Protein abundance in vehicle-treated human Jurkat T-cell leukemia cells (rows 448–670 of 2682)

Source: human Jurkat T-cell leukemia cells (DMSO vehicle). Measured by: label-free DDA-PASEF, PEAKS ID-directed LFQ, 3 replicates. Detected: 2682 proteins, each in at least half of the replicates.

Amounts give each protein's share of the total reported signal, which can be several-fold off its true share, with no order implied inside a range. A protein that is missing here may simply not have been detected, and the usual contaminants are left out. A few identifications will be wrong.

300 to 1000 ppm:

| Symbol | Protein id | Protein |
| --- | --- | --- |
| ADSL | P30566 | Adenylosuccinate lyase |
| AIMP1 | Q12904 | Aminoacyl tRNA synthase complex-interacting multifunctional protein 1 |
| ALDH18A1 | P54886 | Delta-1-pyrroline-5-carboxylate synthase |
| ALYREF | Q86V81 | THO complex subunit 4 |
| API5 | Q9BZZ5 | Apoptosis inhibitor 5 |
| ARHGEF2 | Q92974 | Rho guanine nucleotide exchange factor 2 |
| ATP5F1C | P36542 | ATP synthase F(1) complex subunit gamma, mitochondrial |
| ATP5IF1 | Q9UII2 | ATPase inhibitor, mitochondrial |
| ATP6V1A | P38606 | V-type proton ATPase catalytic subunit A |
| ATP6V1E1 | P36543 | V-type proton ATPase subunit E 1 |
| BAG2 | O95816 | BAG family molecular chaperone regulator 2 |
| BAZ1B | Q9UIG0 | Tyrosine-protein kinase BAZ1B |
| BLMH | Q13867 | Bleomycin hydrolase |
| CCAR2 | Q8N163 | Cell cycle and apoptosis regulator protein 2 |
| CCDC86 | Q9H6F5 | Coiled-coil domain-containing protein 86 |
| CD3E | P07766 | T-cell surface glycoprotein CD3 epsilon chain |
| CDC37 | Q16543 | Hsp90 co-chaperone Cdc37 |
| CHCHD3 | Q9NX63 | MICOS complex subunit MIC19 |
| CLTA | P09496 | Clathrin light chain A |
| COX5A | P20674 | Cytochrome c oxidase subunit 5A, mitochondrial |
| CSRP1 | P21291 | Cysteine and glycine-rich protein 1 |
| DBN1 | Q16643 | Drebrin |
| DDX17 | Q92841 | Probable ATP-dependent RNA helicase DDX17 |
| DDX39A | O00148 | ATP-dependent RNA helicase DDX39A |
| DDX46 | Q7L014 | Probable ATP-dependent RNA helicase DDX46 |
| DEK | P35659 | Protein DEK |
| DLD | P09622 | Dihydrolipoyl dehydrogenase, mitochondrial |
| DNAJC7 | Q99615 | DnaJ homolog subfamily C member 7 |
| DPYSL3 | Q14195 | Dihydropyrimidinase-related protein 3 |
| DTYMK | P23919 | Thymidylate kinase |
| EIF2S2 | P20042 | Eukaryotic translation initiation factor 2 subunit 2 |
| EIF4G2 | P78344 | Eukaryotic translation initiation factor 4 gamma 2 |
| ELAVL1 | Q15717 | ELAV-like protein 1 |
| ENO2 | P09104 | Gamma-enolase |
| FAU | P62861 | Ubiquitin-like FUBI-ribosomal protein eS30 fusion protein |
| GMFB | P60983 | Glia maturation factor beta |
| GMFG | O60234 | Glia maturation factor gamma |
| HDLBP | Q00341 | Vigilin |
| HMGA1 | P17096 | High mobility group protein HMG-I/HMG-Y |
| HMGN1 | P05114 | Non-histone chromosomal protein HMG-14 |
| HNRNPH1 | P31943 | Heterogeneous nuclear ribonucleoprotein H |
| HNRNPUL2 | Q1KMD3 | Heterogeneous nuclear ribonucleoprotein U-like protein 2 |
| HSPA1L | P34931 | Heat shock 70 kDa protein 1-like |
| IFI16 | Q16666 | Gamma-interferon-inducible protein 16 |
| ILF3 | Q12906 | Interleukin enhancer-binding factor 3 |
| ILKAP | Q9H0C8 | Integrin-linked kinase-associated serine/threonine phosphatase 2C |
| JPT1 | Q9UK76 | Jupiter microtubule associated homolog 1 |
| MANF | P55145 | Mesencephalic astrocyte-derived neurotrophic factor |
| MAPRE2 | Q15555 | Microtubule-associated protein RP/EB family member 2 |
| MARS1 | P56192 | Methionine--tRNA ligase, cytoplasmic |
| MCM5 | P33992 | DNA replication licensing factor MCM5 |
| MYH11 | P35749 | Myosin-11 |
| MYL6 | P60660 | Myosin light polypeptide 6 |
| NAA50 | Q9GZZ1 | N-alpha-acetyltransferase 50 |
| NOP2 | P46087 | 28S rRNA (cytosine(4447)-C(5))-methyltransferase |
| NPLOC4 | Q8TAT6 | Nuclear protein localization protein 4 homolog |
| NSUN2 | Q08J23 | RNA cytosine C(5)-methyltransferase NSUN2 |
| OLA1 | Q9NTK5 | Obg-like ATPase 1 |
| OXCT1 | P55809 | Succinyl-CoA:3-ketoacid coenzyme A transferase 1, mitochondrial |
| PABPC1 | P11940 | Polyadenylate-binding protein 1 |
| PAK2 | Q13177 | Serine/threonine-protein kinase PAK 2 |
| PDIA6 | Q15084 | Protein disulfide-isomerase A6 |
| PEBP1 | P30086 | Phosphatidylethanolamine-binding protein 1 |
| PFDN5 | Q99471 | Prefoldin subunit 5 |
| PFDN6 | O15212 | Prefoldin subunit 6 |
| PNN | Q9H307 | Pinin |
| PPID | Q08752 | Peptidyl-prolyl cis-trans isomerase D |
| PPP2R2A | P63151 | Serine/threonine-protein phosphatase 2A 55 kDa regulatory subunit B alpha isoform |
| PRMT5 | O14744 | Protein arginine N-methyltransferase 5 |
| PSMA3 | P25788 | Proteasome subunit alpha type-3 |
| PSMA4 | P25789 | Proteasome subunit alpha type-4 |
| PUF60 | Q9UHX1 | Poly(U)-binding-splicing factor PUF60 |
| RARS1 | P54136 | Arginine--tRNA ligase, cytoplasmic |
| RHOC | P08134 | Rho-related GTP-binding protein RhoC |
| RPA1 | P27694 | Replication protein A 70 kDa DNA-binding subunit |
| RPL18A | Q02543 | Large ribosomal subunit protein eL20 |
| RPS27A | P62979 | Ubiquitin-ribosomal protein eS31 fusion protein |
| RTRAF | Q9Y224 | RNA transcription, translation and transport factor protein |
| RUVBL2 | Q9Y230 | RuvB-like 2 |
| SEPTIN2 | Q15019 | Septin-2 |
| SF3A1 | Q15459 | Splicing factor 3A subunit 1 |
| SF3B3 | Q15393 | Splicing factor 3B subunit 3 |
| SMARCA4 | P51532 | SWI/SNF-related matrix-associated actin-dependent regulator of chromatin subfamily A member 4 |
| SMARCC1 | Q92922 | SWI/SNF complex subunit SMARCC1 |
| SRP72 | O76094 | Signal recognition particle subunit SRP72 |
| SRSF3 | P84103 | Serine/arginine-rich splicing factor 3 |
| SSB | P05455 | Lupus La protein |
| TAF15 | Q92804 | TATA-binding protein-associated factor 2N |
| TCERG1 | O14776 | Transcription elongation regulator 1 |
| TPD52L2 | O43399 | Tumor protein D54 |
| TPT1 | P13693 | Translationally-controlled tumor protein |
| TXNDC17 | Q9BRA2 | Thioredoxin domain-containing protein 17 |
| TXNDC5 | Q8NBS9 | Thioredoxin domain-containing protein 5 |
| UBA2 | Q9UBT2 | SUMO-activating enzyme subunit 2 |
| UBE2L3 | P68036 | Ubiquitin-conjugating enzyme E2 L3 |
| UBTF | P17480 | Nucleolar transcription factor 1 |
| VAPA | Q9P0L0 | Vesicle-associated membrane protein-associated protein A |
| VRK1 | Q99986 | Serine/threonine-protein kinase VRK1 |
| YARS1 | P54577 | Tyrosine--tRNA ligase, cytoplasmic |

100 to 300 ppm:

| Gene | Protein id | Protein name |
| --- | --- | --- |
| ABCF1 | Q8NE71 | ATP-binding cassette sub-family F member 1 |
| ACAT1 | P24752 | Acetyl-CoA acetyltransferase, mitochondrial |
| ACP1 | P24666 | Low molecular weight phosphotyrosine protein phosphatase |
| ADSS2 | P30520 | Adenylosuccinate synthetase isozyme 2 |
| AKR1B1 | P15121 | Aldo-keto reductase family 1 member B1 |
| ANXA1 | P04083 | Annexin A1 |
| ARGLU1 | Q9NWB6 | Arginine and glutamate-rich protein 1 |
| ARPC3 | O15145 | Actin-related protein 2/3 complex subunit 3 |
| ATP5PF | P18859 | ATP synthase peripheral stalk subunit F6, mitochondrial |
| BMS1 | Q14692 | Ribosome biogenesis protein BMS1 homolog |
| BPNT1 | O95861 | 3'(2'),5'-bisphosphate nucleotidase 1 |
| CAPZA1 | P52907 | F-actin-capping protein subunit alpha-1 |
| CAPZB | P47756 | F-actin-capping protein subunit beta |
| CDK1 | P06493 | Cyclin-dependent kinase 1 |
| CKAP5 | Q14008 | Cytoskeleton-associated protein 5 |
| CNDP2 | Q96KP4 | Cytosolic non-specific dipeptidase |
| COPE | O14579 | Coatomer subunit epsilon |
| CPSF6 | Q16630 | Cleavage and polyadenylation specificity factor subunit 6 |
| CRIP1 | P50238 | Cysteine-rich protein 1 |
| CTSD | P07339 | Cathepsin D |
| DCTN2 | Q13561 | Dynactin subunit 2 |
| DDX18 | Q9NVP1 | ATP-dependent RNA helicase DDX18 |
| DDX24 | Q9GZR7 | ATP-dependent RNA helicase DDX24 |
| DHX15 | O43143 | ATP-dependent RNA helicase DHX15 |
| DHX30 | Q7L2E3 | ATP-dependent RNA helicase DHX30 |
| DNAJA2 | O60884 | DnaJ homolog subfamily A member 2 |
| DNMT1 | P26358 | DNA (cytosine-5)-methyltransferase 1 |
| DPP3 | Q9NY33 | Dipeptidyl peptidase 3 |
| DYNC1H1 | Q14204 | Cytoplasmic dynein 1 heavy chain 1 |
| ECHS1 | P30084 | Enoyl-CoA hydratase, mitochondrial |
| EEF1G | P26641 | Elongation factor 1-gamma |
| EIF2A | Q9BY44 | Eukaryotic translation initiation factor 2A |
| EIF3D | O15371 | Eukaryotic translation initiation factor 3 subunit D |
| EIF3G | O75821 | Eukaryotic translation initiation factor 3 subunit G |
| EIF3J | O75822 | Eukaryotic translation initiation factor 3 subunit J |
| EIF4E | P06730 | Eukaryotic translation initiation factor 4E |
| ELOB | Q15370 | Elongin-B |
| ETFB | P38117 | Electron transfer flavoprotein subunit beta |
| FH | P07954 | Fumarate hydratase, mitochondrial |
| FNBP1 | Q96RU3 | Formin-binding protein 1 |
| FTSJ3 | Q8IY81 | pre-rRNA 2'-O-ribose RNA methyltransferase FTSJ3 |
| GARS1 | P41250 | Glycine--tRNA ligase |
| GDI1 | P31150 | Rab GDP dissociation inhibitor alpha |
| GLO1 | Q04760 | Lactoylglutathione lyase |
| GLRX | P35754 | Glutaredoxin-1 |
| GOT2 | P00505 | Aspartate aminotransferase, mitochondrial |
| H2AC21 | Q8IUE6 | Histone H2A type 2-B |
| HCFC1 | P51610 | Host cell factor 1 |
| HCLS1 | P14317 | Hematopoietic lineage cell-specific protein |
| HMGB3 | O15347 | High mobility group protein B3 |
| HNRNPUL1 | Q9BUJ2 | Heterogeneous nuclear ribonucleoprotein U-like protein 1 |
| HPRT1 | P00492 | Hypoxanthine-guanine phosphoribosyltransferase |
| IGF2BP1 | Q9NZI8 | Insulin-like growth factor 2 mRNA-binding protein 1 |
| LAP3 | P28838 | Cytosol aminopeptidase |
| LSM12 | Q3MHD2 | Protein LSM12 |
| LUC7L | Q9NQ29 | Putative RNA-binding protein Luc7-like 1 |
| LUC7L3 | O95232 | Luc7-like protein 3 |
| MYDGF | Q969H8 | Myeloid-derived growth factor |
| MYO18A | Q92614 | Unconventional myosin-XVIIIa |
| NAA15 | Q9BXJ9 | N-alpha-acetyltransferase 15, NatA auxiliary subunit |
| NEDD8 | Q15843 | Ubiquitin-like protein NEDD8 |
| NMT1 | P30419 | Glycylpeptide N-tetradecanoyltransferase 1 |
| NUP153 | P49790 | Nuclear pore complex protein Nup153 |
| PARK7 | Q99497 | Parkinson disease protein 7 |
| PFDN4 | Q9NQP4 | Prefoldin subunit 4 |
| PGLS | O95336 | 6-phosphogluconolactonase |
| PGM2 | Q96G03 | Phosphopentomutase |
| PHB1 | P35232 | Prohibitin 1 |
| PHB2 | Q99623 | Prohibitin-2 |
| PNP | P00491 | Purine nucleoside phosphorylase |
| PQBP1 | O60828 | Polyglutamine-binding protein 1 |
| PREP | P48147 | Prolyl endopeptidase |
| PRKDC | P78527 | DNA-dependent protein kinase catalytic subunit |
| PRPF31 | Q8WWY3 | U4/U6 small nuclear ribonucleoprotein Prp31 |
| PRPH | P41219 | Peripherin |
| PRPS1L1 | P21108 | Ribose-phosphate pyrophosphokinase 3 |
| PSMA2 | P25787 | Proteasome subunit alpha type-2 |
| PSMB3 | P49720 | Proteasome subunit beta type-3 |
| PSMD6 | Q15008 | 26S proteasome non-ATPase regulatory subunit 6 |
| PSMD9 | O00233 | 26S proteasome non-ATPase regulatory subunit 9 |
| PTRH2 | Q9Y3E5 | Peptidyl-tRNA hydrolase 2, mitochondrial |
| RAC2 | P15153 | Ras-related C3 botulinum toxin substrate 2 |
| RAP1GDS1 | P52306 | Rap1 GTPase-GDP dissociation stimulator 1 |
| RBBP7 | Q16576 | Histone-binding protein RBBP7 |
| RBPJ | Q06330 | Recombining binding protein suppressor of hairless |
| RBX1 | P62877 | E3 ubiquitin-protein ligase RBX1 |
| RNASEH2A | O75792 | Ribonuclease H2 subunit A |
| RNPS1 | Q15287 | RNA-binding protein with serine-rich domain 1 |
| RPL26 | P61254 | Large ribosomal subunit protein uL24 |
| RPLP1 | P05386 | Large ribosomal subunit protein P1 |
| RPS27 | P42677 | Small ribosomal subunit protein eS27 |
| RRM2 | P31350 | Ribonucleoside-diphosphate reductase subunit M2 |
| RUNX1 | Q01196 | Runt-related transcription factor 1 |
| SAP18 | O00422 | Histone deacetylase complex subunit SAP18 |
| SART1 | O43290 | U4/U6.U5 tri-snRNP-associated protein 1 |
| SEPTIN6 | Q14141 | Septin-6 |
| SF1 | Q15637 | Splicing factor 1 |
| SF3B5 | Q9BWJ5 | Splicing factor 3B subunit 5 |
| SMARCAD1 | Q9H4L7 | SWI/SNF-related matrix-associated actin-dependent regulator of chromatin subfamily A containing DEAD/H box 1 |
| SMC1A | Q14683 | Structural maintenance of chromosomes protein 1A |
| SORD | Q00796 | Sorbitol dehydrogenase |
| SSRP1 | Q08945 | FACT complex subunit SSRP1 |
| ST13P5 | Q8NFI4 | Putative protein FAM10A5 |
| STOML2 | Q9UJZ1 | Stomatin-like protein 2, mitochondrial |
| TARS1 | P26639 | Threonine--tRNA ligase 1, cytoplasmic |
| TBCA | O75347 | Tubulin-specific chaperone A |
| TCOF1 | Q13428 | Treacle protein |
| TECR | Q9NZ01 | Very-long-chain enoyl-CoA reductase |
| THRAP3 | Q9Y2W1 | Thyroid hormone receptor-associated protein 3 |
| TIMM44 | O43615 | Mitochondrial import inner membrane translocase subunit TIM44 |
| TMED10 | P49755 | Transmembrane emp24 domain-containing protein 10 |
| TPM1 | P09493 | Tropomyosin alpha-1 chain |
| TTC1 | Q99614 | Tetratricopeptide repeat protein 1 |
| TUBA1C | Q9BQE3 | Tubulin alpha-1C chain |
| UBE2L5 | A0A1B0GUS4 | Ubiquitin-conjugating enzyme E2 L5 |
| UHRF1 | Q96T88 | E3 ubiquitin-protein ligase UHRF1 |
| VAPB | O95292 | Vesicle-associated membrane protein-associated protein B/C |
| VDAC2 | P45880 | Non-selective voltage-gated ion channel VDAC2 |
| VPS25 | Q9BRG1 | Vacuolar protein-sorting-associated protein 25 |
| VTA1 | Q9NP79 | Vacuolar protein sorting-associated protein VTA1 homolog |
| WBP11 | Q9Y2W2 | WW domain-binding protein 11 |
| YWHAB | P31946 | 14-3-3 protein beta/alpha |
| YWHAH | Q04917 | 14-3-3 protein eta |
| ZPR1 | O75312 | Zinc finger protein ZPR1 |